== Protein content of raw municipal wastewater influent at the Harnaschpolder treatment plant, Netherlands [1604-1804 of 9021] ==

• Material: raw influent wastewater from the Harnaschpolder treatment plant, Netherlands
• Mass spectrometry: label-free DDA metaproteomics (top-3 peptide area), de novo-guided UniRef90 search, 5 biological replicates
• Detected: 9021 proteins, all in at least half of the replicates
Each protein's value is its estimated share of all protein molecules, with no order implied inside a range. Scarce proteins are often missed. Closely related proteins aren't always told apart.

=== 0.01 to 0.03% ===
• Cohesin domain (A0A1C5ZJU4)
• Starch-binding module 26 domain-containing protein (A0A1C6FZZ4)
• Molecular chaperone DnaK (A0A1F2ZDG1)
• Adenylosuccinate synthetase (A0A1H6Q5E6)
• Ketol-acid reductoisomerase (NADP(+)) (A0A1J0LK26)
• Small ribosomal subunit protein uS4 (A0A1J0LMB6)
• Branched chain amino acid ABC transporter substrate-binding protein (A0A1U9JRN6)
• OmpW family protein (A0A258NBA2)
• Nitrite reductase (A0A2H2YSQ7)
• Large ribosomal subunit protein uL5 (A0A2S4KD03)
• Maltodextrin-binding protein (A0A2S5FB76)
• Orotate phosphoribosyltransferase (A0A352BT17)
• ABC transporter substrate-binding protein (A0A367GIR5)
• Sugar-binding protein (A0A367GJB8)
• 30S ribosomal protein S1 (A0A374CM39)
• Dockerin domain-containing protein (A0A3D4L0P5)
• Pyruvate phosphate dikinase (A0A3R6R3R3)
• Annexin (A0A4D5RAG0) from Homo sapiens
• Phosphoenolpyruvate carboxykinase (ATP) (A0A653UPQ1)
• Dihydroxy-acid dehydratase (A0A7U6Y330)
• DNA-directed RNA polymerase subunit beta (A0A7W4HH73)
• Fatty acid-binding protein heart (A0A8C3L016) from Chrysolophus pictus
• ATP synthase subunit c (A0A940Q4Q6)
• Porin (A0A942QUS4)
• Small ribosomal subunit protein uS4 (A0A974AKM7)
• Acetyl-CoA carboxylase biotin carboxyl carrier protein (accB) from Arcobacter suis
• Acyl carrier protein (acpP) from Parabacteroides goldsteinii
• Alkyl hydroperoxide reductase C (ahpC) from Moraxella ovis
• Annexin A1 (ANXA1) from Homo sapiens
• Porin (AOC03_09620) from Psychrobacter urativorans
• Apolipoprotein B (APOB) from Coturnix japonica
• AprBG (aprBG) from Alkalicoccobacillus gibsonii
• Arginase-1 (ARG1) from Homo sapiens
• Biotin carboxyl carrier protein of acetyl-CoA carboxylase (B0174_02970) from Arcobacter caeni
• Beta-amylase (BMY1) from Zea mays
• 3-keto-disaccharide hydrolase domain-containing protein (C801_00204) from Bacteroides uniformis
• Carbonic anhydrase 4 (CA4) from Homo sapiens
• Sirohydrochlorin cobaltochelatase (cbiK_1) from Blautia wexlerae
• Bile salt-activated lipase (CEL) from Homo sapiens
• Periplasmic heavy metal sensor (CJ671_02400) from Aliarcobacter cryaerophilus
• Single-stranded DNA-binding protein (CJ673_06465) from Aliarcobacter cryaerophilus
• Periplasmic heavy metal sensor (CJ673_07090) from Aliarcobacter cryaerophilus
• Collagen alpha-1(I) chain (COL1A1) from Gallus gallus
• Protein P21-like (D8674_028915) from Pyrus ussuriensis
• Desmocollin-1 (DSC1) from Homo sapiens
• Meso-diaminopimelate D-dehydrogenase (DW026_09730) from Segatella copri
• Serpin family protein (DW079_07970) from Segatella copri
• Periplasmic chaperone PpiD (DW250_01585) from Segatella copri
• Maltose-binding periplasmic proteins/domains (ERS852420_03082) from Roseburia faecis
• Cell surface protein (F7D42_11610) from Segatella copri
• TonB-dependent receptor (F7D59_13255) from Segatella copri
• Phasin domain-containing protein (F994_01790) from Acinetobacter bohemicus
• Fatty acid-binding protein heart (FABP3) from Gallus gallus
• IgGFc-binding protein (FCGBP) from Homo sapiens
• Ferritin (ftnA) from Bacteroides thetaiotaomicron
• Elongation factor G (fusA) from Flavobacterium weaverense
• Malate dehydrogenase (FYJ73_10170) from Hallella mizrahii
• Large ribosomal subunit protein uL18 (G2HUR2)
• Glutamate dehydrogenase (gdhA) from Roseburia intestinalis
• Porin (GFK26_01335) from Variovorax paradoxus
• Glucose-1-phosphate adenylyltransferase (glgC) from Escherichia coli
• Glutamine synthetase (glnA) from Zoogloea ramigera
• Nitrogen regulatory protein P-II (glnB) from Faucicola atlantae
• Nitrogen regulatory protein P-II (glnK) from Psychrobacter arcticus
• Nitrogen regulatory protein P-II 2 (glnK) from Acinetobacter bereziniae
• 2 3-bisphosphoglycerate-independent phosphoglycerate mutase (gpmI) from Cloacibacterium normanense
• Chaperonin GroEL (groEL) from Delftia acidovorans
• L-fucose isomerase C-terminal domain-containing protein (HMPREF0971_01589) from Segatella oris
• Elongation factor Tu (HNQ70_001904) from Quisquiliibacterium transsilvanicum
• Cupin type-1 domain-containing protein (I3842_03G254000) from Carya illinoinensis
• Immunoglobulin heavy variable 3-13 (IGHV3-13) from Homo sapiens
• Keratin, type II cytoskeletal 5 (KRT5) from Homo sapiens
• 3-isopropylmalate dehydratase large subunit (leuC) from Moraxella catarrhalis
• 3-isopropylmalate dehydratase large subunit (leuC) from Aquirhabdus parva
• Fatty acid-binding protein heart (LOC100541482) from Meleagris gallopavo
• SLH domain-containing protein (LUCI_4579) from Lucifera butyrica
• Malate dehydrogenase (mdh) from Azoarcus sp.
• Albumin (MG293_006971) from Ovis ammon
• Porin domain-containing protein (N9KKK9)
• Carboxylic ester hydrolase (O75612) from Homo sapiens
• Outer membrane protein A (ompA) from Klebsiella pneumoniae
• Alpha-amylase inhibitor 0.53 (P01084) from Triticum aestivum
• Pyruvate:ferredoxin oxidoreductase (porA) from Roseburia faecis
• Ribose-phosphate pyrophosphokinase (prs) from Malaciobacter halophilus
• BMC domain-containing protein (R5WXY3)
• Solute-binding protein family 5 domain-containing protein (R6BDX4)
• NifU homolog involved in Fe-S cluster formation (R6D7F5)
• Preprotein translocase YajC subunit (R6XA58)
• Major outer membrane protein (RJG51_09070) from Arcobacter sp. AZ-2023
• Large ribosomal subunit protein uL2 (rplB) from Faecalibacterium duncaniae
• Large ribosomal subunit protein uL6 (rplF) from Aliarcobacter cryaerophilus
• Small ribosomal subunit protein uS8 (rpsH) from Faecalibacterium prausnitzii
• Dissimilatory nitrite reductase (NO-forming) cytochrome cd1 type apoprotein (SAMN02745977_01697) from Brachymonas denitrificans
• Superoxide dismutase (sodB) from Faucicola osloensis
• Large ribosomal subunit protein uL1c (Tci_699355) from Tanacetum cinerariifolium
• Threonine synthase (thrC) from Acinetobacter baylyi
• Elongation factor Tu (tuf) from Subdoligranulum variabile
• maltose/maltodextrin ABC transporter substrate-binding protein MalE (UniRef100_UPI0005AAE714)
• glucose-1-phosphate adenylyltransferase (UniRef100_UPI000F51BF31)
• glucose-1-phosphate adenylyltransferase (UniRef100_UPI00101B1FF5)
• glucose-1-phosphate adenylyltransferase (UniRef100_UPI00107CFC16)
• glucose-1-phosphate adenylyltransferase (UniRef100_UPI001115FEAE)
• glucose-1-phosphate adenylyltransferase (UniRef100_UPI001117C487)
• glucose-1-phosphate adenylyltransferase (UniRef100_UPI00191CE1EA)
• glucose-1-phosphate adenylyltransferase (UniRef100_UPI00191D1403)
• glucose-1-phosphate adenylyltransferase (UniRef100_UPI00191DC4C3)
• glucose-1-phosphate adenylyltransferase (UniRef100_UPI00191EF91F)
• glucose-1-phosphate adenylyltransferase (UniRef100_UPI001ADDA9AD)
• glucose-1-phosphate adenylyltransferase (UniRef100_UPI001BFC5E0C)
• glucose-1-phosphate adenylyltransferase (UniRef100_UPI001C5CE98F)
• glucose-1-phosphate adenylyltransferase (UniRef100_UPI001C772D89)
• legumin B-like (UniRef100_UPI001CFB19F7)
• glucose-1-phosphate adenylyltransferase (UniRef100_UPI001D0AB4E2)
• glucose-1-phosphate adenylyltransferase (UniRef100_UPI001F53C63B)
• glucose-1-phosphate adenylyltransferase (UniRef100_UPI00225BD630)
• glucose-1-phosphate adenylyltransferase (UniRef100_UPI00235ED86E)
• glucose-1-phosphate adenylyltransferase (UniRef100_UPI0026F0251D)
• hypothetical protein (UniRef90_UPI000427500C)
• pyruvate phosphate dikinase (UniRef90_UPI00046AF0F1)
• hypothetical protein (UniRef90_UPI0004803851)
• phosphopyruvate hydratase (UniRef90_UPI0005C6EEA1)
• threonine synthase (UniRef90_UPI0007D8C4C9)
• Desmocollin-1 (UniRef90_UPI0007E90F21)
• P-II family nitrogen regulator (UniRef90_UPI00146E95BF)
• ABC transporter substrate-binding protein (UniRef90_UPI001C5C9B9D)
• SEC10/PgrA surface exclusion domain-containing protein (UniRef90_UPI001C95DEAB)
• legumin B-like (UniRef90_UPI001CFB19F7)
• R40-1G8 Fab heavy chain (UniRef90_UPI001EAE83A0)
• flagellin (UniRef90_UPI001EDD9215)
• hypothetical protein (UniRef90_UPI0020957BA2)
• 50S ribosomal protein L5 (UniRef90_UPI00210D230B)
• major outer membrane protein (UniRef90_UPI0021B5B334)
• hypothetical protein (UniRef90_UPI0025FDB2B3)
• methionine--tRNA ligase (UniRef90_UPI0029BBF20E)
• porin (UniRef90_UPI002A35E673)
• hypothetical protein (UniRef90_UPI002E31FC19)
• ketol-acid reductoisomerase (UniRef90_UPI002FE2D058)
• hypothetical protein (UniRef90_UPI00307F1140)
• Heat resistance protein YfdX1 (W0NXR5) from Klebsiella pneumoniae
• Preprotein translocase subunit YajC (yajC) from Segatella hominis
• Phasin domain-containing protein (ZRA01_10720) from Zoogloea ramigera

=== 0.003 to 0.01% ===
• SusD family protein (A0A139K5A1)
• Large ribosomal subunit protein uL29 (A0A143G6M3)
• Phasin (PHA-granule associated protein) (A0A1V3RS94)
• Large ribosomal subunit protein uL11 (A0A350YID1)
• Flagellin (A0A374HLH1)
• Sugar kinase (A0A6N8H338)
• Formate--tetrahydrofolate ligase (A0A7C6BS15)
• Formate--tetrahydrofolate ligase (A0A928LWC2)
• OmpA family protein (A0A9E0EKN8)
• Flagellin (A7IZH4) from Agathobacter rectalis
• Aldehyde-alcohol dehydrogenase (adhE) from Faecalibacterium prausnitzii
• Peroxidase (ahpC1) from Arcobacter ellisii
• RNA-binding protein (ASUIS_0109) from Arcobacter suis
• RNA-binding protein (AVENP_0132) from Arcobacter venerupis
• Cytochrome c domain-containing protein (BHF72_1009) from Cloacibacterium normanense
• Trigger factor (BHF72_2318) from Cloacibacterium normanense
• Multiple sugar transport system substrate-binding protein (BN765_01486) from Lachnospira eligens
• Cold shock protein (Beta-ribbon CspA family) (BV97_05119) from Novosphingobium resinovorum
• DUF5689 domain-containing protein (C3729_05140) from Cloacibacterium normanense
• Putative porin (DFR34_10922) from Rivihabitans pingtungensis
• Elongation factor P (efp) from Bacteroides reticulotermitis
• Eosinophil peroxidase (EPX) from Homo sapiens
• Filaggrin-2 (FLG2) from Homo sapiens
• Elongation factor G (fusA) from Verminephrobacter eiseniae
• Elongation factor G (fusA_1) from Faecalibacterium prausnitzii
• Efflux transporter outer membrane subunit (FYJ72_01865) from Segatella copri
• Glyceraldehyde-3-phosphate dehydrogenase (gap) from Alkalicoccus urumqiensis
• Citrate synthase (gltA) from Aliarcobacter thereius
• Rubrerythrin (HMPREF1534_03760) from Phocaeicola massiliensis
• Molecular chaperone HtpG (htpG) from Candidatus Egerieimonas intestinavium
• Keratin, type II cytoskeletal 6B (KRT6B) from Homo sapiens
• glucan endo-1 3-beta-D-glucosidase (LOC107483453) from Arachis duranensis
• Keratin type II cytoskeletal 8-like (LOC121850966) from Callorhinchus milii
• Dihydrolipoyl dehydrogenase (lpdA) from Psychrobacter frigidicola
• Lipoprotein lplA (M72_00401) from Roseburia faecis
• Malate dehydrogenase (mdh) from Acinetobacter radioresistens
• Glucose-6-phosphate isomerase (pgi) from Segatella copri
• Flagellin (R5RUG5)
• Acyl carrier protein (R5U215)
• Acyl carrier protein (R6SBT7)
• Acyl carrier protein (R6YM78)
• Acyl carrier protein (R6ZHN3)
• Large ribosomal subunit protein uL6 (rplF) from Segatella copri
• Large ribosomal subunit protein uL22 (rplV) from Acinetobacter baumannii
• Small ribosomal subunit protein uS2 (rpsB) from Acinetobacter baylyi
• Small ribosomal subunit protein uS4 (rpsD) from Tolumonas auensis
• Small ribosomal subunit protein uS5 (rpsE) from Acinetobacter baumannii
• Small ribosomal subunit protein uS8 (rpsH) from Arcobacter sp. AZ-2023
• acyl carrier protein (UniRef100_UPI0015B49D7B)
• acyl carrier protein (UniRef100_UPI0015B5D4CB)
• hypothetical protein (UniRef90_UPI0003B3E5AD)
• DNA-directed RNA polymerase subunit beta (UniRef90_UPI0006D53D5E)
• cold-shock protein (UniRef90_UPI0008357270)
• extracellular solute-binding protein (UniRef90_UPI0016516D2C)
• TonB-dependent receptor (UniRef90_UPI00166F05FC)
• fimbrial protein (UniRef90_UPI0023B031E8)
• fimbrial protein (UniRef90_UPI00256EA0FF)
• type I glyceraldehyde-3-phosphate dehydrogenase (UniRef90_UPI00260BD0A5)
• Keratin type II cytoskeletal 8 (V9KJC7) from Callorhinchus milii
• Inner membrane protein YjiY (yjiY) from Faecalibacterium prausnitzii